## Ap3m2 (AP-3 complex subunit mu-2) in Rattus norvegicus [P53678]

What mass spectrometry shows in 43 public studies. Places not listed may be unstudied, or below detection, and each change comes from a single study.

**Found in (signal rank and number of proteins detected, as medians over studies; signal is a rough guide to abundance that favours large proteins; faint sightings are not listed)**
medial amygdala	#780 of 4500 (1 study)
cerebellum molecular layer	#870 of 5100 (1 study)
prostate	#830 of 3900 (1 study)
frontal cortex	#1100 of 5800 (2 studies, 770 to 1400)
medial prefrontal cortex	#980 of 4500 (1 study)
hippocampus	#1100 of 4400 (9 studies, middle half 830 to 1100)
cerebellar white matter	#1200 of 4900 (1 study)
neocortex	#990 of 3300 (1 study)
brain	#1100 of 3200 (9 studies, middle half 680 to 1200)
spinal cord	#1700 of 5500 (4 studies, 1100 to 4800)
nucleus accumbens	#1800 of 5900 (2 studies, 1300 to 2400)
lateral septum	#1400 of 3800 (1 study)
visual cortex	#1100 of 1900 (1 study)
cerebral cortex	#1900 of 3900 (1 study)
cortical neurons	#2100 of 4700 (1 study)
bone marrow mesenchymal stromal cells	#3100 of 7300 (1 study)
neurointermediate lobe of pituitary	#3100 of 7400 (2 studies, 3000 to 3300)
PC12 cells	#2500 of 3600 (1 study)
kidney	#3700 of 7600 (2 studies, 3300 to 4000)
NR8383 cells	#3500 of 6000 (1 study)
INS-1E cells	#5200 of 10000 (1 study)
cultured neuronal cells	#4300 of 6300 (1 study)

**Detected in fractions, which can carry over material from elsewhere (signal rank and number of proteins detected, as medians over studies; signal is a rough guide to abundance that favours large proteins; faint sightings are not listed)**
brain, synaptic vesicles	#340 of 3200 (1 study)
cultured neurons, membranes	#370 of 2300 (1 study)
frontal cortex, synaptosomes	#1500 of 6700 (1 study)

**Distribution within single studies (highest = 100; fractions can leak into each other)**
brain 100, kidney 10, testis 6
fractions of INS-1E cells: cytoplasm 100, whole 41, membranes 14, nucleus 13

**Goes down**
ATG5 knockout vs wild type [rat PC12 cells (total cell lysate)]: 1.8x (n=3)

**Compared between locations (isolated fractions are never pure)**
brain vs liver [Rattus norvegicus]: quantified only in brain (n=3)
cytoplasm vs total lysate [Rattus norvegicus INS-1E cells]: 1.9x higher (n=3)
membrane fraction vs total lysate [Rattus norvegicus INS-1E cells]: 3.4x lower (n=3)
nucleus vs total lysate [Rattus norvegicus INS-1E cells]: 3.3x lower (n=3)